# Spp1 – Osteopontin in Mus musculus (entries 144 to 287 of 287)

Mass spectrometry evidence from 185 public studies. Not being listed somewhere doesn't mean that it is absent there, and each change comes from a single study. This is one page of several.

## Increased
repeated LPS stimulation (LPS-tolerant) vs single LPS stimulation [serum-free culture medium (secretome) of mouse RAW264.7 macrophages]: 3.5× (n=4)
LPS vs untreated, in ROSA control knockout cells [RAW264.7-Dox-Cas9 mouse macrophage cells with Cas9 induced by doxycycline]: 2.3× (n=3)
Mycobacterium abscessus infection vs uninfected [microvesicles isolated from culture medium of mouse RAW 264.7 macrophages]: 4.2× (n=3)
Pkp2 conditional knockout vs control [right ventricle of mice]: 1.8× (n=5)
14-week-old vs 4-week-old females [sciatic nerve of C57BL/6J mice]: 2.9× (n=3)
hypoxia vs normoxia, wild type [murine T cells]: 3.6× (n=4)
CKAP4 knockout vs wild type, both in hypoxia [murine T cells]: 2.4× (n=4)

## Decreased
trametinib plus nintedanib (3 days) vs untreated [secreted proteins in concentrated culture supernatant of mouse 9091 pancreatic cancer cells]: 11× (n=3)
trametinib plus nintedanib (7 days) vs untreated [secreted proteins in concentrated culture supernatant of mouse 9091 pancreatic cancer cells]: 14× (n=3)
quizartinib (24 h) vs untreated [mouse Ba/F3 cells expressing FLT3-ITD with the insertion in the juxtamembrane domain]: quantified only in JMD untreated (n=4)
quizartinib (24 h) vs untreated [mouse Ba/F3 cells expressing FLT3-ITD with the insertion in the tyrosine kinase domain]: 16× (n=4)
midostaurin (100 nM, 24 h) vs untreated [subcellular fractions of mouse Ba/F3 cells expressing FLT3-ITD in the juxtamembrane domain]: 6× (n=3)
Psme3 siRNA vs control luciferase siRNA [mouse C2C12 myoblast cells]: 1.7× (n=2)
FOXK1 overexpression vs empty vector, both activated with CD3/CD28 for 48 h [primary CD4+ T cells from mice transduced with a Foxk1 vector vs primary CD4+ T cells from mice transduced with an empty vector]: 4× (n=4)
Adam15 knockout vs wild type [serum-free conditioned medium of mouse CT26 colon carcinoma cells]: 2.1× (n=3)
Beng50 vs untreated, wild-type cells [cultured mouse cells with wild-type ZNG1]: 2.5× (n=4)
ZNG1 mutant vs wild type, both with Beng50 [cultured mouse cells with mutant ZNG1 vs cultured mouse cells with wild-type ZNG1]: quantified only in WT Beng50 (n=4)
Usp30 knockout vs wild type, both restimulated with anti-CD3 for 4.5 h [in vitro activated cytotoxic T lymphocytes from mouse, maintained in IL-2]: 2.1× (n=4)
cycloheximide vs none, during 4.5 h anti-CD3 restimulation, wild type [in vitro activated cytotoxic T lymphocytes from mouse, maintained in IL-2]: 9.7× (n=4)
cycloheximide vs none, during 4.5 h anti-CD3 restimulation, Usp30 knockout [in vitro activated cytotoxic T lymphocytes from mouse, maintained in IL-2]: 7× (n=4)
oxaliplatin (50 uM, 48 h) vs vehicle [cultured dorsal root ganglion explants of adult wild-type mice]: 5× (n=4)
oxaliplatin (25 uM, 48 h) vs vehicle [cultured dorsal root ganglion explants of adult wild-type mice]: 3.4× (n=4)
day 3 vs day 0 of reprogramming, CYLD-deficient [mouse embryonic fibroblasts and early iPSC colonies during reprogramming with Yamanaka factors]: 4× (n=3)
200 nM halofuginone (5 h) vs untreated, in eIF2α A/A cells [mouse embryonic fibroblasts with non-phosphorylatable eIF2α (S51A, A/A)]: 1.8× (n=2)
epiblast-like cells (48 h differentiation) vs naive embryonic stem cells, both wild type [epiblast-like cells differentiated for 48 h from mouse J1 embryonic stem cells vs naive mouse J1 embryonic stem cells cultured in 2i/LIF]: 2.9× (n=3)
medium from Atg7 knockout adipocytes vs medium from wild type adipocytes, both on high-fat diet [medium conditioned for 24 h by gonadal white adipose tissue adipocytes from high-fat-diet-fed mice]: 4.5× (n=4)
TGFB1 vs untreated, in wild-type hepatocytes [conditioned medium (secretome) of cultured wild-type mouse hepatocytes]: 3.8× (n=4)
Kdm5b knockout pool vs wild type [immortalized adult-derived mouse microglial (IMG) cells]: 1.9× (n=3)
interleukin-4 (24 h) vs untreated, in wild type cells [immortalized adult-derived mouse microglial (IMG) cells]: 1.8× (n=3)
Kdm5b knockout pool vs wild type, both untreated [immortalized adult-derived mouse microglial (IMG) cells]: 2.2× (n=3)
Kdm5b knockout pool vs wild type, both with 50 mM ethanol for 24 h [immortalized adult-derived mouse microglial (IMG) cells]: 2.2× (n=3)
extracellular lipid IVa vs extracellular Kdo2-lipid A (1 ng/mL, 24 h) [immortalized bone-marrow-derived macrophages from mice]: 1.9× (n=3)
Slc33a1 knockout with empty vector vs Slc33a1 cDNA add-back [Slc33a1 knockout KPK mouse lung cancer cells]: 1.8× (n=3)
p62 T352A knock-in vs p62 wild type, both with hepatocyte Atg7 knockout [cytoplasmic fraction of livers from 3-month-old C57BL/6 mice]: 5.2×
Adh5 knockout vs wild type, both bleomycin-treated [lung of adult C57BL/6J mice]: 2.3× (n=3)
32 °C vs 37 °C, both in 350 mOsm/l medium [quiescent primary lung fibroblasts from mice, grown to confluence in culture]: 3.3× (n=2)
Neisseria OMVs (50 µg/mL, 24 h) vs PBS [mouse macrophages in culture]: 2.3× (n=3)
Ba-EVs (periodontitis model) vs control EVs [extracellular vesicles from mouse macrophage cultures]: 2.1× (n=3)
LPS (100 ng/ml, 24 h) vs untrained [macrophages differentiated in culture from mouse Hoxb8 progenitors with M-CSF]: 2.1× (n=4)
poly(I:C) (10 µg/ml, 24 h) vs untrained [macrophages differentiated in culture from mouse Hoxb8 progenitors with M-CSF]: 1.9× (n=4)
BB94 vs DMSO [conditioned medium of cultured pancreatic cancer cells derived from KPCP mouse tumors]: 1.8× (n=3)
ERK inhibitor (24 h) vs DMSO [primary myoblasts isolated from mouse gastrocnemius muscle and expanded in culture]: quantified only in DMSO control (n=3)
IL-4 (48 h) vs untreated [mouse RAW264.7 macrophage cell line]: 3.5× (n=3, technical repeats)
Psmb7 knockout vs ROSA control knockout, untreated [RAW264.7-Dox-Cas9 mouse macrophage cells with Cas9 induced by doxycycline]: 1.7× (n=3)
Psmb7 knockout vs ROSA control knockout, both stimulated with LPS [RAW264.7-Dox-Cas9 mouse macrophage cells with Cas9 induced by doxycycline]: 2.1× (n=3)

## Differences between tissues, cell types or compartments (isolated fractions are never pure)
MoVes vs small EVs [extracellular vesicles from mouse 4T1 breast cancer cells]: 3× higher (n=3)
MoVes vs large EVs [extracellular vesicles from mouse 4T1 breast cancer cells]: 1.6× lower (n=3)
tendon vs central muscle [soleus muscle of mice, dissected into parts]: quantified only in tendon (n=4)
tendon vs muscle-tendon junction [soleus muscle of mice, dissected into parts]: quantified only in tendon (n=4)

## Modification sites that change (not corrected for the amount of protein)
S162 phosphorylation (P10923): dexamethasone vs untreated, both unstimulated [mouse 3T3-L1 adipocytes differentiated in culture]: 6.9× lower (n=4)
S162 phosphorylation (P10923): TNF vs untreated, both unstimulated [mouse 3T3-L1 adipocytes differentiated in culture]: 5.6× higher (n=4)
S162 phosphorylation (P10923): HBSS starvation (1 h) vs fed DMEM, in ULK1-re-expressing cells [ULK1/ULK2 double knockout mouse embryonic fibroblasts]: 3.2× lower (n=5)
S162 phosphorylation (P10923): 450 mOsm/l medium vs 350 mOsm/l control, both at 37 °C [quiescent primary lung fibroblasts from mice, grown to confluence in culture]: 1.3× lower (n=2)
S162 phosphorylation (P10923): Fgfr2 lacking exon 18 fused to Bicc1 vs full-length Fgfr2 fused to Bicc1 [mouse NMuMG mammary epithelial cells stably expressing the indicated construct]: 4.2× higher (n=3)
S183 phosphorylation (P10923): 450 mOsm/l medium vs 350 mOsm/l control, both at 37 °C [quiescent primary lung fibroblasts from mice, grown to confluence in culture]: 1.6× lower (n=2)
S183 phosphorylation (P10923): 32 °C vs 37 °C, both in 350 mOsm/l medium [quiescent primary lung fibroblasts from mice, grown to confluence in culture]: 2× lower (n=2)
S209 phosphorylation (P10923): HBSS starvation (1 h) vs fed DMEM, in ULK1-re-expressing cells [ULK1/ULK2 double knockout mouse embryonic fibroblasts]: 4.3× lower (n=5)
S209 phosphorylation (P10923): 450 mOsm/l medium vs 350 mOsm/l control, both at 37 °C [quiescent primary lung fibroblasts from mice, grown to confluence in culture]: 1.9× lower (n=2)
S209 phosphorylation (P10923): Fgfr2 lacking exon 18 fused to Bicc1 vs full-length Fgfr2 fused to Bicc1 [mouse NMuMG mammary epithelial cells stably expressing the indicated construct]: 2.6× higher (n=3)
S212 phosphorylation (P10923): HBSS starvation (1 h) vs fed DMEM, in ULK1-re-expressing cells [ULK1/ULK2 double knockout mouse embryonic fibroblasts]: 3.1× lower (n=5)
S213 phosphorylation (P10923): insulin (100 nM, 10 min) vs no insulin, in MPQ-treated cells [mouse 3T3-L1 adipocytes differentiated in culture]: 8.3× higher (n=4)
S228 phosphorylation (P10923): chronic insulin vs untreated, both insulin-stimulated [mouse 3T3-L1 adipocytes differentiated in culture]: 1.9× higher (n=4)
S228 phosphorylation (P10923): dexamethasone vs untreated, both insulin-stimulated [mouse 3T3-L1 adipocytes differentiated in culture]: 4.4× lower (n=4)
S228 phosphorylation (P10923): TNF vs untreated, both insulin-stimulated [mouse 3T3-L1 adipocytes differentiated in culture]: 6.9× higher (n=4)
S228 phosphorylation (P10923): dexamethasone vs untreated, both unstimulated [mouse 3T3-L1 adipocytes differentiated in culture]: 5.3× lower (n=4)
S228 phosphorylation (P10923): TNF vs untreated, both unstimulated [mouse 3T3-L1 adipocytes differentiated in culture]: 7.8× higher (n=4)
S228 phosphorylation (P10923): HBSS starvation (1 h) vs fed DMEM, in ULK1-re-expressing cells [ULK1/ULK2 double knockout mouse embryonic fibroblasts]: 3.5× lower (n=5)
S228 phosphorylation (P10923): 450 mOsm/l medium vs 350 mOsm/l control, both at 37 °C [quiescent primary lung fibroblasts from mice, grown to confluence in culture]: 2.1× lower (n=2)
S228 phosphorylation (P10923): 32 °C vs 37 °C, both in 350 mOsm/l medium [quiescent primary lung fibroblasts from mice, grown to confluence in culture]: 1.9× lower (n=2)
S228 phosphorylation (P10923): Fgfr2 lacking exon 18 fused to Bicc1 vs full-length Fgfr2 fused to Bicc1 [mouse NMuMG mammary epithelial cells stably expressing the indicated construct]: 2.2× higher (n=3)
S231 phosphorylation (P10923): chronic insulin vs untreated, both insulin-stimulated [mouse 3T3-L1 adipocytes differentiated in culture]: 1.9× higher (n=4)
S231 phosphorylation (P10923): dexamethasone vs untreated, both insulin-stimulated [mouse 3T3-L1 adipocytes differentiated in culture]: 4.4× lower (n=4)
S231 phosphorylation (P10923): TNF vs untreated, both insulin-stimulated [mouse 3T3-L1 adipocytes differentiated in culture]: 7.2× higher (n=4)
S231 phosphorylation (P10923): dexamethasone vs untreated, both unstimulated [mouse 3T3-L1 adipocytes differentiated in culture]: 5.3× lower (n=4)
S231 phosphorylation (P10923): TNF vs untreated, both unstimulated [mouse 3T3-L1 adipocytes differentiated in culture]: 7.8× higher (n=4)
S231 phosphorylation (P10923): HBSS starvation (1 h) vs fed DMEM, in ULK1-re-expressing cells [ULK1/ULK2 double knockout mouse embryonic fibroblasts]: 5.2× lower (n=5)
S231 phosphorylation (P10923): 450 mOsm/l medium vs 350 mOsm/l control, both at 37 °C [quiescent primary lung fibroblasts from mice, grown to confluence in culture]: 1.9× lower (n=2)
S231 phosphorylation (P10923): 32 °C vs 37 °C, both in 350 mOsm/l medium [quiescent primary lung fibroblasts from mice, grown to confluence in culture]: 1.9× lower (n=2)
S231 phosphorylation (P10923): Fgfr2 lacking exon 18 fused to Bicc1 vs full-length Fgfr2 fused to Bicc1 [mouse NMuMG mammary epithelial cells stably expressing the indicated construct]: 2.5× higher (n=3)
S234 phosphorylation (P10923): chronic insulin vs untreated, both insulin-stimulated [mouse 3T3-L1 adipocytes differentiated in culture]: 1.9× higher (n=4)
S234 phosphorylation (P10923): dexamethasone vs untreated, both insulin-stimulated [mouse 3T3-L1 adipocytes differentiated in culture]: 4.4× lower (n=4)
S234 phosphorylation (P10923): TNF vs untreated, both insulin-stimulated [mouse 3T3-L1 adipocytes differentiated in culture]: 7.4× higher (n=4)
S234 phosphorylation (P10923): dexamethasone vs untreated, both unstimulated [mouse 3T3-L1 adipocytes differentiated in culture]: 5.4× lower (n=4)
S234 phosphorylation (P10923): TNF vs untreated, both unstimulated [mouse 3T3-L1 adipocytes differentiated in culture]: 7.8× higher (n=4)
S234 phosphorylation (P10923): HBSS starvation (1 h) vs fed DMEM, in ULK1-re-expressing cells [ULK1/ULK2 double knockout mouse embryonic fibroblasts]: 3.5× lower (n=5)
S234 phosphorylation (P10923): 450 mOsm/l medium vs 350 mOsm/l control, both at 37 °C [quiescent primary lung fibroblasts from mice, grown to confluence in culture]: 2.2× lower (n=2)
S234 phosphorylation (P10923): 32 °C vs 37 °C, both in 350 mOsm/l medium [quiescent primary lung fibroblasts from mice, grown to confluence in culture]: 2.1× lower (n=2)
S238 phosphorylation (P10923): 450 mOsm/l medium vs 350 mOsm/l control, both at 37 °C [quiescent primary lung fibroblasts from mice, grown to confluence in culture]: 1.8× lower (n=2)
S238 phosphorylation (P10923): 32 °C vs 37 °C, both in 350 mOsm/l medium [quiescent primary lung fibroblasts from mice, grown to confluence in culture]: 1.8× lower (n=2)
S243 phosphorylation (P10923): 450 mOsm/l medium vs 350 mOsm/l control, both at 37 °C [quiescent primary lung fibroblasts from mice, grown to confluence in culture]: 2.2× lower (n=2)
S243 phosphorylation (P10923): 32 °C vs 37 °C, both in 350 mOsm/l medium [quiescent primary lung fibroblasts from mice, grown to confluence in culture]: 2.1× lower (n=2)
S26 and/or S27 phosphorylation (P10923): pilocarpine-induced status epilepticus vs mock treatment, both 24 h after, diazepam given to both [hippocampus of adult male C57BL/6N mice]: 4× higher (n=4)
S27 phosphorylation (P10923): Fgfr2 lacking exon 18 fused to Bicc1 vs full-length Fgfr2 fused to Bicc1 [mouse NMuMG mammary epithelial cells stably expressing the indicated construct]: 2.1× higher (n=3)
S271 phosphorylation (P10923): HBSS starvation (1 h) vs fed DMEM, in ULK1-re-expressing cells [ULK1/ULK2 double knockout mouse embryonic fibroblasts]: 3.3× lower (n=5)
S271 phosphorylation (P10923): 450 mOsm/l medium vs 350 mOsm/l control, both at 37 °C [quiescent primary lung fibroblasts from mice, grown to confluence in culture]: 2.4× lower (n=2)
S271 phosphorylation (P10923): 32 °C vs 37 °C, both in 350 mOsm/l medium [quiescent primary lung fibroblasts from mice, grown to confluence in culture]: 1.7× lower (n=2)
S271 phosphorylation (P10923): Fgfr2 lacking exon 18 fused to Bicc1 vs full-length Fgfr2 fused to Bicc1 [mouse NMuMG mammary epithelial cells stably expressing the indicated construct]: 1.5× higher (n=3)
S283 phosphorylation (P10923): dexamethasone vs untreated, both insulin-stimulated [mouse 3T3-L1 adipocytes differentiated in culture]: 4× lower (n=4)
S283 phosphorylation (P10923): TNF vs untreated, both insulin-stimulated [mouse 3T3-L1 adipocytes differentiated in culture]: 6.3× higher (n=4)
S283 phosphorylation (P10923): dexamethasone vs untreated, both unstimulated [mouse 3T3-L1 adipocytes differentiated in culture]: 5.7× lower (n=4)
S283 phosphorylation (P10923): TNF vs untreated, both unstimulated [mouse 3T3-L1 adipocytes differentiated in culture]: 7.8× higher (n=4)
S283 phosphorylation (P10923): HBSS starvation (1 h) vs fed DMEM, in ULK1-re-expressing cells [ULK1/ULK2 double knockout mouse embryonic fibroblasts]: 2.6× lower (n=5)
S283 phosphorylation (P10923): Fgfr2 lacking exon 18 overexpression vs GFP [mouse NMuMG mammary epithelial cells stably expressing the indicated construct]: 2.2× lower (n=4)
S283 phosphorylation (P10923): Fgfr2 lacking exon 18 vs full-length Fgfr2 [mouse NMuMG mammary epithelial cells stably expressing the indicated construct]: 1.6× lower (n=4)
S283 phosphorylation (P10923): Fgfr2 lacking exon 18 fused to Bicc1 vs full-length Fgfr2 fused to Bicc1 [mouse NMuMG mammary epithelial cells stably expressing the indicated construct]: 1.6× higher (n=3)
S288 phosphorylation (P10923): TNF vs untreated, both insulin-stimulated [mouse 3T3-L1 adipocytes differentiated in culture]: 6.1× higher (n=4)
S288 phosphorylation (P10923): TNF vs untreated, both unstimulated [mouse 3T3-L1 adipocytes differentiated in culture]: 3.6× higher (n=4)
S288 phosphorylation (P10923): HBSS starvation (1 h) vs fed DMEM, in ULK1-re-expressing cells [ULK1/ULK2 double knockout mouse embryonic fibroblasts]: 3.3× lower (n=5)
S288 phosphorylation (P10923): 72 h of epiblast-like cell induction vs untreated [mouse embryonic stem cells (E14TG2a) differentiated towards epiblast-like cells]: quantified only in 0 min (n=4)
S288 phosphorylation (P10923): full-length Fgfr2 overexpression vs GFP [mouse NMuMG mammary epithelial cells stably expressing the indicated construct]: 3.5× higher (n=4)
S288 phosphorylation (P10923): Fgfr2 lacking exon 18 fused to Bicc1 vs full-length Fgfr2 fused to Bicc1 [mouse NMuMG mammary epithelial cells stably expressing the indicated construct]: 2.1× higher (n=3)
S289 phosphorylation (P10923): dexamethasone vs untreated, both insulin-stimulated [mouse 3T3-L1 adipocytes differentiated in culture]: 3.4× lower (n=4)
S289 phosphorylation (P10923): TNF vs untreated, both insulin-stimulated [mouse 3T3-L1 adipocytes differentiated in culture]: 6.4× higher (n=4)
S289 phosphorylation (P10923): HBSS starvation (1 h) vs fed DMEM, in ULK1-re-expressing cells [ULK1/ULK2 double knockout mouse embryonic fibroblasts]: 3.1× lower (n=5)
S290 phosphorylation (P10923): chronic insulin vs untreated, both insulin-stimulated [mouse 3T3-L1 adipocytes differentiated in culture]: 2× higher (n=4)
S290 phosphorylation (P10923): dexamethasone vs untreated, both insulin-stimulated [mouse 3T3-L1 adipocytes differentiated in culture]: 2.5× lower (n=4)
S290 phosphorylation (P10923): TNF vs untreated, both insulin-stimulated [mouse 3T3-L1 adipocytes differentiated in culture]: 7.8× higher (n=4)
S290 phosphorylation (P10923): TNF vs untreated, both unstimulated [mouse 3T3-L1 adipocytes differentiated in culture]: 9.4× higher (n=4)
S290 phosphorylation (P10923): HBSS starvation (1 h) vs fed DMEM, in ULK1-re-expressing cells [ULK1/ULK2 double knockout mouse embryonic fibroblasts]: 3.2× lower (n=5)
S290 phosphorylation (P10923): 72 h of epiblast-like cell induction vs untreated [mouse embryonic stem cells (E14TG2a) differentiated towards epiblast-like cells]: quantified only in 0 min (n=4)
S290 phosphorylation (P10923): day 3 vs day 1 after plating, Erk1 R84H [mouse NIH3T3 cell clones stably expressing human Erk1]: 4.2× higher (n=3)
S291 phosphorylation (P10923): HBSS starvation (1 h) vs fed DMEM, in ULK1-re-expressing cells [ULK1/ULK2 double knockout mouse embryonic fibroblasts]: 2.5× lower (n=5)
S61 phosphorylation (P10923): HBSS starvation (1 h) vs fed DMEM, in ULK1-re-expressing cells [ULK1/ULK2 double knockout mouse embryonic fibroblasts]: 2.5× lower (n=5)
S61 phosphorylation (P10923): 72 h of epiblast-like cell induction vs untreated [mouse embryonic stem cells (E14TG2a) differentiated towards epiblast-like cells]: quantified only in 0 min (n=4)
S61 phosphorylation (P10923): pilocarpine-induced status epilepticus vs mock treatment, both 24 h after, diazepam given to both [hippocampus of adult male C57BL/6N mice]: 5.1× higher (n=4)
S61 and/or S62 phosphorylation (P10923): chronic insulin vs untreated, both insulin-stimulated [mouse 3T3-L1 adipocytes differentiated in culture]: 1.9× higher (n=4)
S61 and/or S62 phosphorylation (P10923): dexamethasone vs untreated, both insulin-stimulated [mouse 3T3-L1 adipocytes differentiated in culture]: 3.8× lower (n=4)
S61 and/or S62 phosphorylation (P10923): TNF vs untreated, both insulin-stimulated [mouse 3T3-L1 adipocytes differentiated in culture]: 7.9× higher (n=4)
S61 and/or S62 phosphorylation (P10923): dexamethasone vs untreated, both unstimulated [mouse 3T3-L1 adipocytes differentiated in culture]: 4.3× lower (n=4)
S61 and/or S62 phosphorylation (P10923): TNF vs untreated, both unstimulated [mouse 3T3-L1 adipocytes differentiated in culture]: 7.6× higher (n=4)
S61 and/or S62 phosphorylation (P10923): 450 mOsm/l medium vs 350 mOsm/l control, both at 37 °C [quiescent primary lung fibroblasts from mice, grown to confluence in culture]: 1.8× lower (n=2)
S61 and/or S62 phosphorylation (P10923): 32 °C vs 37 °C, both in 350 mOsm/l medium [quiescent primary lung fibroblasts from mice, grown to confluence in culture]: 2.1× lower (n=2)
S62 phosphorylation (P10923): HBSS starvation (1 h) vs fed DMEM, in ULK1-re-expressing cells [ULK1/ULK2 double knockout mouse embryonic fibroblasts]: 3× lower (n=5)
S62 phosphorylation (P10923): 72 h of epiblast-like cell induction vs untreated [mouse embryonic stem cells (E14TG2a) differentiated towards epiblast-like cells]: quantified only in 0 min (n=4)
S62 phosphorylation (P10923): pilocarpine-induced status epilepticus vs mock treatment, both 24 h after, diazepam given to both [hippocampus of adult male C57BL/6N mice]: 3.3× higher (n=4)
T170 phosphorylation (P10923): TNF vs untreated, both unstimulated [mouse 3T3-L1 adipocytes differentiated in culture]: 5.9× higher (n=4)
T170 phosphorylation (P10923): HBSS starvation (1 h) vs fed DMEM, in ULK1-re-expressing cells [ULK1/ULK2 double knockout mouse embryonic fibroblasts]: 3.8× lower (n=5)
T170 phosphorylation (P10923): 450 mOsm/l medium vs 350 mOsm/l control, both at 37 °C [quiescent primary lung fibroblasts from mice, grown to confluence in culture]: 1.5× lower (n=2)
T170 phosphorylation (P10923): 32 °C vs 37 °C, both in 350 mOsm/l medium [quiescent primary lung fibroblasts from mice, grown to confluence in culture]: 1.3× lower (n=2)
Y166 phosphorylation (P10923): TNF vs untreated, both insulin-stimulated [mouse 3T3-L1 adipocytes differentiated in culture]: 4× higher (n=4)
Y166 phosphorylation (P10923): dexamethasone vs untreated, both unstimulated [mouse 3T3-L1 adipocytes differentiated in culture]: 6.4× lower (n=4)
Y166 phosphorylation (P10923): TNF vs untreated, both unstimulated [mouse 3T3-L1 adipocytes differentiated in culture]: 2.7× higher (n=4)
Y166 phosphorylation (P10923): 450 mOsm/l medium vs 350 mOsm/l control, both at 37 °C [quiescent primary lung fibroblasts from mice, grown to confluence in culture]: 1.5× lower (n=2)
Y166 phosphorylation (P10923): 32 °C vs 37 °C, both in 350 mOsm/l medium [quiescent primary lung fibroblasts from mice, grown to confluence in culture]: 1.4× lower (n=2)